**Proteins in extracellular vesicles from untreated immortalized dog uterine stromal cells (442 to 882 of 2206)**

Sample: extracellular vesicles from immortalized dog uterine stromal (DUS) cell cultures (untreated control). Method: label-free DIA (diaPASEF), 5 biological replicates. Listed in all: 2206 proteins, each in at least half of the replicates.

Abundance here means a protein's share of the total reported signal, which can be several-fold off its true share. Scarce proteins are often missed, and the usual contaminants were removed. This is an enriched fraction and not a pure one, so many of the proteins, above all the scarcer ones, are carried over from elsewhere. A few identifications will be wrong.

* EEF1D – Eukaryotic translation elongation factor 1 delta: 0.025%
* DAZAP1 – DAZ associated protein 1: 0.025%
* CD2AP – CD2 associated protein: 0.025%
* ATP6V1B2 – Vacuolar proton pump subunit B: 0.025%
* CAPG – Capping actin protein, gelsolin like: 0.024%
* COPG1 – Coatomer subunit gamma: 0.024%
* GNA13 – G protein subunit alpha 13: 0.024%
* HSPG2 – Heparan sulfate proteoglycan 2: 0.024%
* LOC119866380 – STI1 domain-containing protein: 0.024%
* SLC43A3 – Solute carrier family 43 member 3: 0.024%
* ARF1 – ADP-ribosylation factor: 0.024%
* RPL9 – 60S ribosomal protein L9: 0.024%
* ELAVL1 – ELAV-like protein: 0.024%
* SPNS1 – Sphingolipid transporter 1 (putative): 0.024%
* SLC29A1 – Solute carrier family 29 member 1 (Augustine blood group): 0.024%
* MARCKS – Myristoylated alanine rich protein kinase C substrate: 0.023%
* ROR2 – Receptor tyrosine kinase like orphan receptor 2: 0.023%
* VPS37C – VPS37C subunit of ESCRT-I: 0.023%
* BROX – BRO1 domain-containing protein BROX: 0.023%
* NHERF1 – Na(+)/H(+) exchange regulatory cofactor NHE-RF: 0.023%
* OLA1 – Obg-like ATPase 1: 0.023%
* DPYSL3 – Dihydropyrimidinase like 3: 0.023%
* PFKL – ATP-dependent 6-phosphofructokinase: 0.023%
* ITGA2 – Integrin subunit alpha 2: 0.023%
* DSP – Desmoplakin: 0.023%
* PRDX2 – Peroxiredoxin 2: 0.023%
* MYOF – Myoferlin: 0.023%
* ATP6V1A – H(+)-transporting two-sector ATPase: 0.023%
* IDH1 – Isocitrate dehydrogenase: 0.023%
* RPL23 – Large ribosomal subunit protein uL14: 0.023%
* PABPC1 – Polyadenylate-binding protein: 0.023%
* RHOG – Ras homolog family member G: 0.023%
* CYFIP1 – Cytoplasmic FMR1-interacting protein: 0.023%
* EPB41L2 – Erythrocyte membrane protein band 4.1 like 2: 0.023%
* AP2A1 – AP-2 complex subunit alpha: 0.023%
* SEPTIN9 – Septin 9: 0.023%
* RAB23 – RAB23, member RAS onco family: 0.023%
* ILF3 – Interleukin enhancer binding factor 3: 0.022%
* PA2G4 – Proliferation-associated 2G4: 0.022%
* NCKAP1 – NCK associated protein 1: 0.022%
* HNRNPH1 – Heterogeneous nuclear ribonucleoprotein H1: 0.022%
* MPZL1 – Myelin protein zero like 1: 0.022%
* FKBP4 – peptidylprolyl isomerase: 0.022%
* NASP – Nuclear autoantigenic sperm protein: 0.022%
* STMN2 – Stathmin: 0.022%
* RAB18 – Ras-related protein Rab-18: 0.022%
* SAR1A – Secretion associated Ras related GTPase 1A: 0.022%
* RAB13 – Ras-related protein Rab-13: 0.022%
* CPNE8 – Copine 8: 0.022%
* MAP4K4 – Mitogen-activated protein kinase kinase kinase kinase 4: 0.022%
* ABCE1 – ATP binding cassette subfamily E member 1: 0.022%
* RAB21 – Ras-related protein Rab-21: 0.022%
* LOC479795 – Eukaryotic translation initiation factor 3 subunit C: 0.022%
* CAD – CAD protein: 0.022%
* SF3B1 – Splicing factor 3b subunit 1: 0.021%
* PSMC6 – AAA+ ATPase domain-containing protein: 0.021%
* CD276 – CD276 molecule: 0.021%
* CDC42 – Cell division control protein 42 homolog: 0.021%
* SLC25A5 – ADP/ATP translocase: 0.021%
* HNRNPM – Heterogeneous nuclear ribonucleoprotein M: 0.021%
* HNRNPD – Heterogeneous nuclear ribonucleoprotein D: 0.021%
* AP2S1 – Adaptor related protein complex 2 subunit sigma 1: 0.021%, seen in 4 of 5
* LOC102152884 – Small nuclear ribonucleoprotein Sm D3: 0.021%
* LOC100684058 – STAM binding protein: 0.021%
* RNH1 – Ribonuclease inhibitor: 0.021%
* EWSR1 – EWS RNA binding protein 1: 0.021%
* HNRNPUL1 – Heterogeneous nuclear ribonucleoprotein U like 1: 0.021%
* PSMB5 – Proteasome subunit beta: 0.021%
* SLC17A5 – Solute carrier family 17 member 5: 0.021%
* GGH – folate gamma-glutamyl hydrolase: 0.021%
* SND1 – Staphylococcal nuclease domain-containing protein: 0.021%
* CAPZB – F-actin-capping protein subunit beta: 0.021%
* ARHGDIA – Rho GDP dissociation inhibitor alpha: 0.021%
* EIF2S2 – Eukaryotic translation initiation factor 2 subunit beta: 0.021%
* ARPC4 – Actin-related protein 2/3 complex subunit 4: 0.02%
* CLCN6 – Chloride channel protein: 0.02%
* SEC24D – SEC24 homolog D, COPII coat complex component: 0.02%
* RRAS – RAS related: 0.02%
* NQO1 – NAD(P)H quinone dehydrogenase 1: 0.02%
* ATP6V0D1 – V-type proton ATPase subunit: 0.02%
* CHMP3 – Charged multivesicular body protein 3: 0.02%
* UBE2D3 – UBC core domain-containing protein: 0.02%
* NOP2 – NOP2 nucleolar protein: 0.02%
* KARS1 – Lysine--tRNA ligase: 0.02%
* SEC23A – Protein transport protein SEC23: 0.02%
* ALDOC – Fructose-bisphosphate aldolase: 0.02%
* PLCD1 – Phosphoinositide phospholipase C: 0.02%
* SERPINH1 – Serpin H1: 0.02%
* SNX3 – Sorting nexin 3: 0.02%
* PI4K2A – Phosphatidylinositol 4-kinase type 2: 0.019%
* SRC – Tyrosine-protein kinase: 0.019%
* F11R – Junctional adhesion molecule A: 0.019%
* PES1 – Pescadillo homolog: 0.019%, seen in 4 of 5
* CTSZ – cathepsin X: 0.019%
* S100A4 – Protein S100-A4: 0.019%
* USP9X – ubiquitinyl hydrolase 1: 0.019%
* TAGLN – Transgelin: 0.019%
* CKB – Creatine kinase B-type: 0.019%
* DDX6 – RNA helicase: 0.019%
* ARPC3 – Actin-related protein 2/3 complex subunit 3: 0.019%
* DNM2 – Queuine tRNA-ribosyltransferase catalytic subunit 1: 0.019%
* PSMD2 – 26S proteasome non-ATPase regulatory subunit 2: 0.019%
* PRPF8 – Pre-mRNA processing factor 8: 0.019%
* DKC1 – Dyskerin pseudouridine synthase 1: 0.019%
* RPA1 – Replication protein A subunit: 0.019%
* SPPL2A – Signal peptide peptidase like 2A: 0.019%
* SUMO2 – Small ubiquitin-related modifier: 0.018%
* EIF3H – Eukaryotic translation initiation factor 3 subunit H: 0.018%
* LAMC1 – Laminin subunit gamma 1: 0.018%
* RRM1 – Ribonucleoside-diphosphate reductase: 0.018%
* PRDX6 – Peroxiredoxin-6: 0.018%
* EFTUD2 – 116 kDa U5 small nuclear ribonucleoprotein component: 0.018%
* EIF4A3 – RNA helicase: 0.018%
* DDX39B – Spliceosome RNA helicase DDX39B: 0.018%
* TLN1 – Talin 1: 0.018%
* EML5 – EMAP like 5: 0.018%
* LIN7C – Protein lin-7 homolog: 0.018%
* PSMD3 – Proteasome 26S subunit, non-ATPase 3: 0.018%
* STXBP2 – Syntaxin-binding protein 2: 0.018%
* NAGA – Alpha-galactosidase: 0.018%
* UTRN – Utrophin: 0.018%
* YWHAH – Tyrosine 3-monooxygenase/tryptophan 5-monooxygenase activation protein eta: 0.018%
* ARHGAP1 – Rho GTPase activating protein 1: 0.018%
* SLC44A1 – Choline transporter-like protein: 0.018%
* GLMP – Glycosylated lysosomal membrane protein: 0.018%
* U2SURP – U2 snRNP associated SURP domain containing: 0.018%
* CAND1 – Cullin associated and neddylation dissociated 1: 0.018%
* FARSB – Phenylalanine--tRNA ligase beta subunit: 0.018%
* ILF2 – Interleukin enhancer binding factor 2: 0.018%
* PNP – Purine nucleoside phosphorylase: 0.018%
* TRIM28 – Tripartite motif containing 28: 0.018%
* PTBP1 – Polypyrimidine tract-binding protein 1: 0.018%
* MCM3 – DNA replication licensing factor MCM3: 0.018%
* MFSD8 – Major facilitator superfamily domain containing 8: 0.017%
* CACNA2D1 – Calcium voltage-gated channel auxiliary subunit alpha2delta 1: 0.017%
* VPS25 – Vacuolar protein-sorting-associated protein 25: 0.017%
* TFG – Trafficking from ER to golgi regulator: 0.017%
* APRT – Adenine phosphoribosyltransferase: 0.017%
* COPB1 – Coatomer subunit beta: 0.017%
* PAICS – Phosphoribosylaminoimidazole carboxylase: 0.017%
* ENO2 – phosphopyruvate hydratase: 0.017%
* MYBBP1A – MYB binding protein 1a: 0.017%
* LOC491817 – K Homology domain-containing protein: 0.017%
* SMARCA5 – SWI/SNF related, matrix associated, actin dependent regulator of chromatin, subfamily a, member 5: 0.017%
* NOTCH2 – Notch receptor 2: 0.017%
* RPS28 – 40S ribosomal protein S28: 0.017%
* SARS1 – serine--tRNA ligase: 0.017%
* HGS – Hepatocyte growth factor-regulated tyrosine kinase substrate: 0.017%
* LARS1 – leucine--tRNA ligase: 0.017%
* HNRNPUL2 – Heterogeneous nuclear ribonucleoprotein U like 2: 0.017%
* EIF5A – Translation elongation factor IF5A C-terminal domain-containing protein: 0.017%
* TUBA4A – Tubulin alpha chain: 0.017%
* EIF2S3 – protein-synthesizing GTPase: 0.017%
* NRADD – Neurotrophin receptor associated death domain: 0.017%
* TMBIM1 – Transmembrane BAX inhibitor motif containing 1: 0.017%
* TOP2A – DNA topoisomerase 2: 0.017%
* CPD – Carboxypeptidase D: 0.017%
* PSMB1 – Proteasome subunit beta: 0.017%
* GOLGA7 – Golgin A7: 0.017%
* TP53 – Cellular tumor antigen p53: 0.017%
* CACNA2D2 – Calcium voltage-gated channel auxiliary subunit alpha2delta 2: 0.017%
* HSPA4 – Heat shock 70 kDa protein 4: 0.017%
* SLC1A4 – Amino acid transporter: 0.017%
* STRAP – Serine/threonine kinase receptor associated protein: 0.016%
* TMEM30A – Cell cycle control protein: 0.016%
* CDCP1 – CUB domain containing protein 1: 0.016%
* TPCN2 – Two pore segment channel 2: 0.016%
* CBR3 – Carbonyl reductase (NADPH): 0.016%
* LMNB1 – Lamin B1: 0.016%
* RBM39 – RNA binding motif protein 39: 0.016%
* TIAL1 – TIA1 cytotoxic granule associated RNA binding protein like 1: 0.016%
* FARSA – Phenylalanine--tRNA ligase alpha subunit: 0.016%
* FDPS – Farnesyl pyrophosphate synthase: 0.016%
* PSMD14 – Proteasome 26S subunit, non-ATPase 14: 0.016%
* SLC38A2 – Solute carrier family 38 member 2: 0.016%
* RSL1D1 – Ribosomal L1 domain containing 1: 0.016%
* AHCY – Adenosylhomocysteinase: 0.016%
* HNRNPA1 – RRM domain-containing protein: 0.016%
* IARS1 – isoleucine--tRNA ligase: 0.016%
* MTA2 – Metastasis associated 1 family member 2: 0.016%
* CCDC80 – Coiled-coil domain containing 80: 0.016%
* ARFIP1 – ADP ribosylation factor interacting protein 1: 0.016%
* SLC12A4 – Solute carrier family 12 member 4: 0.016%
* SLC2A3 – Solute carrier family 2, facilitated glucose transporter member 3: 0.016%
* PDIA3 – Protein disulfide-isomerase: 0.016%
* VARS1 – Valine--tRNA ligase: 0.016%
* MVB12A – Multivesicular body subunit 12A: 0.016%
* LRP1 – LDL receptor related protein 1: 0.015%
* PPP2R1A – Protein phosphatase 2 scaffold subunit Aalpha: 0.015%
* PSMD13 – 26S proteasome non-ATPase regulatory subunit 13: 0.015%
* FXR1 – RNA-binding protein FXR1: 0.015%
* IPO7 – Importin 7: 0.015%
* ITGB4 – Integrin beta: 0.015%
* A0A8I3NSS3 – Ribosomal protein L5 C-terminal domain-containing protein: 0.015%
* ARF6 – ADP-ribosylation factor 6: 0.015%
* Y-FGCZCont00441: 0.015%
* ACTR3 – Actin related protein 3: 0.015%
* SCAMP3 – Secretory carrier-associated membrane protein: 0.015%
* SLC19A1 – Solute carrier family 19 member 1: 0.015%
* CAPNS1 – Calpain small subunit 1: 0.015%
* LGALS1 – Galectin: 0.015%
* SNRNP70 – U1 small nuclear ribonucleoprotein 70 kDa: 0.015%
* ENG – Endoglin: 0.015%
* UGDH – UDP-glucose 6-dehydrogenase: 0.015%
* SRSF7 – Serine and arginine rich splicing factor 7: 0.015%
* MCM6 – DNA replication licensing factor MCM6: 0.015%
* EIF3L – Eukaryotic translation initiation factor 3 subunit L: 0.015%
* NRP1 – Neuropilin: 0.015%
* SRP72 – Signal recognition particle subunit SRP72: 0.015%
* DDR2 – receptor protein-tyrosine kinase: 0.015%
* STXBP1 – Syntaxin binding protein 1: 0.015%
* PSMD6 – Proteasome 26S subunit, non-ATPase 6: 0.015%
* EIF3E – Eukaryotic translation initiation factor 3 subunit E: 0.014%
* GRB2 – Growth factor receptor bound protein 2: 0.014%
* NARS1 – asparagine--tRNA ligase: 0.014%
* VPS36 – Vacuolar protein-sorting-associated protein 36: 0.014%
* CDC37 – Hsp90 co-chaperone Cdc37: 0.014%
* SH3GL3 – SH3 domain containing GRB2 like 3, endophilin A3: 0.014%
* RPF2 – Ribosome production factor 2 homolog: 0.014%
* TNPO1 – Transportin 1: 0.014%
* RAB5A – Ras-related protein Rab-5A: 0.014%
* STX4 – Syntaxin 4: 0.014%
* IL6ST – Interleukin 6 cytokine family signal transducer: 0.014%
* CTNND1 – Catenin delta 1: 0.014%
* M6PR – Mannose-6-phosphate receptor, cation dependent: 0.014%
* EEF1B2 – Elongation factor 1-beta: 0.014%
* LAMA4 – Laminin subunit alpha 4: 0.014%
* PSMD8 – 26S proteasome non-ATPase regulatory subunit 8: 0.014%
* VAMP5 – Vesicle associated membrane protein 5: 0.014%
* GTPBP4 – Nucleolar GTP-binding protein 1: 0.014%
* ITGB5 – Integrin beta: 0.014%
* SNRNP200 – U5 small nuclear ribonucleoprotein 200 kDa helicase: 0.014%
* ARL8A – ADP ribosylation factor like GTPase 8A: 0.014%
* EIF3A – Eukaryotic translation initiation factor 3 subunit A: 0.014%
* PAFAH1B3 – Platelet activating factor acetylhydrolase 1b catalytic subunit 3: 0.014%
* SRP68 – Signal recognition particle subunit SRP68: 0.014%
* SUSD2 – Sushi domain containing 2: 0.014%
* FZD7 – Frizzled class receptor 7: 0.014%
* DDX19A – RNA helicase: 0.014%
* SNRPD1 – Small nuclear ribonucleoprotein Sm D1: 0.014%
* RPS10 – Ribosomal protein S10: 0.014%
* MARS1 – Methionine--tRNA ligase, cytoplasmic: 0.014%
* DDAH2 – dimethylargininase: 0.013%
* LOC100856351 – 40S ribosomal protein S19: 0.013%
* SLC38A7 – Solute carrier family 38 member 7: 0.013%
* NIBAN2 – Niban apoptosis regulator 2: 0.013%
* ACTA1 – Actin alpha 1, skeletal muscle: 0.013%
* TSPAN9 – Tetraspanin: 0.013%
* PITHD1 – palmitoyl-protein hydrolase: 0.013%
* LOC607207 – EF-hand domain-containing protein: 0.013%
* CAPN2 – Calpain-2 catalytic subunit: 0.013%
* KIF16B – Kinesin motor domain-containing protein: 0.013%, seen in 4 of 5
* PPP2R2A – Serine/threonine-protein phosphatase 2A 55 kDa regulatory subunit B: 0.013%
* CTNNB1 – Catenin beta-1: 0.013%
* RDH14 – Retinol dehydrogenase 14: 0.013%
* CYBRD1 – Cytochrome b reductase 1: 0.013%
* SAFB2 – Scaffold attachment factor B2: 0.013%
* PSMD1 – 26S proteasome non-ATPase regulatory subunit 1: 0.013%
* JAM3 – Junctional adhesion molecule 3: 0.013%
* TUBB2B – Tubulin beta chain: 0.013%
* SDC4 – Syndecan 4: 0.013%
* LAPTM4A – Lysosomal protein transmembrane 4 alpha: 0.013%
* AP1S2 – Adaptor related protein complex 1 subunit sigma 2: 0.013%
* RNF167 – RING-type E3 ubiquitin transferase: 0.013%
* PSMD11 – Proteasome 26S subunit, non-ATPase 11: 0.013%
* RALY – RALY heterogeneous nuclear ribonucleoprotein: 0.013%
* GSN – Gelsolin: 0.013%
* NSF – Vesicle-fusing ATPase: 0.013%
* EIF2S1 – Eukaryotic translation initiation factor 2 subunit 1: 0.013%
* RHBDF2 – Inactive rhomboid protein 2: 0.013%
* KHDRBS1 – KH RNA binding domain containing, signal transduction associated 1: 0.013%
* NAA15 – N-alpha-acetyltransferase 15, NatA auxiliary subunit: 0.013%
* CLDN1 – Claudin: 0.013%
* SLC35B2 – Solute carrier family 35 member B2: 0.013%
* SSB – Small RNA binding exonuclease protection factor La: 0.013%
* DYNC1LI1 – Dynein cytoplasmic 1 light intermediate chain 1: 0.013%
* PLA2G7 – Platelet-activating factor acetylhydrolase: 0.013%
* SRSF1 – Serine/arginine-rich splicing factor 1: 0.013%
* SRSF2 – Serine and arginine rich splicing factor 2: 0.013%
* CTBP1 – C-terminal binding protein 1: 0.012%
* ATP5F1A – ATP synthase subunit alpha: 0.012%
* LUC7L2 – LUC7-like 2 (S. cerevisiae): 0.012%
* CLIC4 – Chloride intracellular channel protein: 0.012%
* PRMT5 – Protein arginine N-methyltransferase 5: 0.012%
* VPS29 – Vacuolar protein sorting-associated protein 29: 0.012%
* ANXA3 – Annexin: 0.012%
* RARS1 – Arginine--tRNA ligase, cytoplasmic: 0.012%
* TARS1 – threonine--tRNA ligase: 0.012%
* PPP2CB – Serine/threonine-protein phosphatase: 0.012%
* GSK3B – [tau protein] kinase: 0.012%
* CC2D1A – Coiled-coil and C2 domain containing 1A: 0.012%
* LOC610717 – 26S proteasome non-ATPase regulatory subunit 5: 0.012%
* ACTR2 – Actin related protein 2: 0.012%
* NAP1L1 – Nucleosome assembly protein 1 like 1: 0.012%
* NME1 – Nucleoside diphosphate kinase A: 0.012%
* PFN2 – Profilin: 0.012%
* DDX27 – RNA helicase: 0.012%
* DNMT1 – DNA (cytosine-5)-methyltransferase: 0.012%
* SF3B2 – Splicing factor 3b subunit 2: 0.012%
* VCAN – Versican: 0.012%
* ACTL6A – Actin like 6A: 0.012%
* FAM234A – Family with sequence similarity 234 member A: 0.012%
* MPST – Sulfurtransferase: 0.012%
* PGK1 – Phosphoglycerate kinase: 0.012%
* HSP90B1 – Endoplasmin: 0.012%
* RRAGC – Ras-related GTP-binding protein: 0.012%
* SEC31A – SEC31 homolog A, COPII coat complex component: 0.012%
* SLC25A3 – Phosphate carrier protein, mitochondrial: 0.012%
* MMP14 – Matrix metalloproteinase-14: 0.012%
* LMBRD1 – LMBR1 domain containing 1: 0.012%
* CPM – Carboxypeptidase M: 0.012%
* EIF3D – Eukaryotic translation initiation factor 3 subunit D: 0.012%
* TRA2B – Transformer 2 beta homolog: 0.012%
* DDX47 – RNA helicase: 0.011%
* PODXL – Podocalyxin: 0.011%
* CDK1 – Cyclin dependent kinase 1: 0.011%
* ABCF1 – ATP binding cassette subfamily F member 1: 0.011%
* CD151 – Tetraspanin: 0.011%
* PRKAA1 – Acetyl-CoA carboxylase kinase: 0.011%
* EIF3I – Eukaryotic translation initiation factor 3 subunit I: 0.011%
* PPAT – Amidophosphoribosyltransferase: 0.011%
* APEX1 – DNA-(apurinic or apyrimidinic site) endonuclease: 0.011%
* HRAS – HRas proto-onco, GTPase: 0.011%
* A0A8I3S4W3 – Glutathione transferase: 0.011%
* ZYX – Zyxin: 0.011%
* CTPS1 – CTP synthase: 0.011%
* Y-FGCZCont00124 – zz_FGCZCont0123_P02662_CASA1_BOVIN blastpHomologue_1.0e-158: 0.011%
* MME – Membrane metalloendopeptidase: 0.011%
* PTPN11 – Tyrosine-protein phosphatase non-receptor type: 0.011%
* FERMT2 – FERM domain containing kindlin 2: 0.011%
* XPO7 – Exportin 7: 0.011%
* SNAP23 – Synaptosomal-associated protein: 0.011%
* MCM4 – DNA replication licensing factor MCM4: 0.011%
* LARP7 – La-related protein 7: 0.011%
* PPP1CB – Serine/threonine-protein phosphatase PP1-beta catalytic subunit: 0.011%
* CYB5R3 – NADH-cytochrome b5 reductase 3: 0.011%
* CLN3 – Battenin: 0.011%
* HMGB1 – High mobility group protein B1: 0.011%
* RAB8B – RAB8B, member RAS oncogene family: 0.011%
* TBCD – Tubulin-specific chaperone D: 0.011%
* NOP58 – NOP58 ribonucleoprotein: 0.011%
* ALDH9A1 – Aldehyde dehydrogenase 9 family member A1: 0.011%
* SRRT – Arsenite-resistance protein 2: 0.011%
* YARS1 – Tyrosine--tRNA ligase: 0.011%
* EIF3F – Eukaryotic translation initiation factor 3 subunit F: 0.011%
* PSEN1 – Presenilin-1: 0.011%
* ARL3 – ADP ribosylation factor like GTPase 3: 0.011%
* KIF5B – Kinesin-like protein: 0.011%
* AP1M1 – AP-1 complex subunit mu-1: 0.011%
* CAPN5 – Calpain 5: 0.011%
* KRT18 – Keratin 18: 0.011%
* MYO1B – Myosin IB: 0.011%
* EFR3A – EFR3 homolog A: 0.01%
* CAT – Catalase: 0.01%
* MYO1D – Unconventional myosin-Id: 0.01%
* NAT10 – RNA cytidine acetyltransferase: 0.01%
* MOB1A – MOB kinase activator 1B: 0.01%
* RRAGA – Ras-related GTP-binding protein: 0.01%
* PLSCR1 – Phospholipid scramblase: 0.01%
* SMC4 – Structural maintenance of chromosomes protein: 0.01%
* DDX18 – ATP-dependent RNA helicase: 0.01%
* NMRAL1 – NmrA like redox sensor 1: 0.01%
* EDC4 – Enhancer of mRNA-decapping protein 4: 0.01%
* TMEM198B – Transmembrane protein 198B: 0.01%
* NFIC – Nuclear factor 1: 0.01%
* ACP1 – Low molecular weight phosphotyrosine protein phosphatase: 0.01%
* TTLL12 – Tubulin tyrosine ligase like 12: 0.01%
* RBBP7 – RB binding protein 7, chromatin remodeling factor: 0.01%
* GSPT1 – G1 to S phase transition 1: 0.01%
* NONO – Non-POU domain containing octamer binding: 0.01%
* EIF4G1 – Eukaryotic translation initiation factor 4 gamma 1: 0.01%
* TRAPPC8 – Trafficking protein particle complex subunit 8: 0.01%
* DNAJB1 – DnaJ heat shock protein family (Hsp40) member B1: 0.01%
* LOC100687092 – 10 kDa heat shock protein, mitochondrial: 0.01%
* STX2 – Syntaxin 2: 0.01%
* VWA1 – von Willebrand factor A domain containing 1: 0.01%
* MDH2 – Malate dehydrogenase: 0.01%
* STIP1 – Stress induced phosphoprotein 1: 0.01%
* PFKM – ATP-dependent 6-phosphofructokinase, muscle type: 0.0099%
* SF3A1 – Splicing factor 3a subunit 1: 0.0099%
* Y-FGCZCont00195 – zz_FGCZCont0194_P07339_CATD_HUMAN blastpHomologue_0.0: 0.0099%
* LSR – Lipolysis stimulated lipoprotein receptor: 0.0099%
* STXBP3 – Syntaxin binding protein 3: 0.0099%
* TOLLIP – Toll interacting protein: 0.0099%
* GFUS – GDP-L-fucose synthase: 0.0099%
* LAMTOR1 – Ragulator complex protein LAMTOR1: 0.0099%
* USP5 – Ubiquitin carboxyl-terminal hydrolase: 0.0098%
* PRPF19 – Pre-mRNA-processing factor 19: 0.0098%
* HSPD1 – 60 kDa heat shock protein, mitochondrial: 0.0098%
* RCC1 – Regulator of chromosome condensation 1: 0.0098%
* ITM2C – Integral membrane protein 2: 0.0098%
* SORBS3 – Sorbin and SH3 domain containing 3: 0.0098%
* SERINC1 – Serine incorporator 1: 0.0098%
* ARCN1 – Coatomer subunit delta: 0.0098%
* FLVCR1 – FLVCR heme transporter 1: 0.0097%
* SPTBN1 – Spectrin beta chain: 0.0097%
* NID1 – Nidogen 1: 0.0097%
* OTUB1 – Ubiquitin thioesterase: 0.0097%
* SEC16A – Protein transport protein sec16: 0.0097%
* RAB11B – RAB11B, member RAS onco family: 0.0096%
* ANP32A – Acidic leucine-rich nuclear phosphoprotein 32 family member A: 0.0096%, seen in 4 of 5
* ZFYVE19 – Zinc finger FYVE-type containing 19: 0.0096%
* PSMC3 – AAA+ ATPase domain-containing protein: 0.0096%
* ABCD4 – ATP binding cassette subfamily D member 4: 0.0096%
* PSMB2 – Proteasome subunit beta: 0.0096%
* QARS1 – glutamine--tRNA ligase: 0.0095%
* PLD2 – Phospholipase: 0.0095%
* HSPA9 – Stress-70 protein, mitochondrial: 0.0095%
* PLA2G3 – Phospholipase A2 group III: 0.0095%, seen in 4 of 5
* FANCD2 – FA complementation group D2: 0.0095%, seen in 4 of 5
* AP2A2 – AP-2 complex subunit alpha: 0.0095%
* IMPDH2 – Inosine-5'-monophosphate dehydrogenase: 0.0094%
* CSTB – Cystatin B: 0.0094%
* SRGAP2 – SLIT-ROBO Rho GTPase activating protein 2: 0.0094%
* P2RX4 – P2X purinoceptor: 0.0094%
* MYRF – Myelin regulatory factor: 0.0093%
* LGALS3 – Galectin-3: 0.0093%
* TBCB – Tubulin folding cofactor B: 0.0093%
* JAK1 – Tyrosine-protein kinase: 0.0093%
* PTPRA – Receptor-type tyrosine-protein phosphatase alpha: 0.0093%
* POLR2E – DNA-directed RNA polymerase II subunit E: 0.0093%
* PGLS – 6-phosphogluconolactonase: 0.0093%
* DDX46 – RNA helicase: 0.0092%
* RNPEP – Arginyl aminopeptidase: 0.0092%
* MRTO4 – Ribosome assembly factor mrt4: 0.0092%
* EIF5 – Eukaryotic translation initiation factor 5: 0.0092%
* UBA2 – Ubiquitin like modifier activating enzyme 2: 0.0091%
* EPG5 – Ectopic P-granules 5 autophagy tethering factor: 0.0091%
* GART – Trifunctional purine biosynthetic protein adenosine-3: 0.0091%
* PI4KA – 1-phosphatidylinositol 4-kinase: 0.0091%
* KIRREL1 – Ig-like domain-containing protein: 0.0091%
* CHMP5 – Charged multivesicular body protein 5: 0.009%
* CNN2 – Calponin: 0.009%
* POLR2A – DNA-directed RNA polymerase subunit: 0.009%
* PTPN23 – Protein tyrosine phosphatase non-receptor type 23: 0.009%
* CAPZA2 – F-actin-capping protein subunit alpha-2: 0.009%
* HSPH1 – Heat shock protein 105 kDa: 0.0089%
* CALD1 – Caldesmon 1: 0.0089%
* ME1 – Malic enzyme: 0.0089%
* EIF2B4 – Eukaryotic translation initiation factor 2B subunit delta: 0.0088%
* GNE – Glucosamine (UDP-N-acetyl)-2-epimerase/N-acetylmannosamine kinase: 0.0088%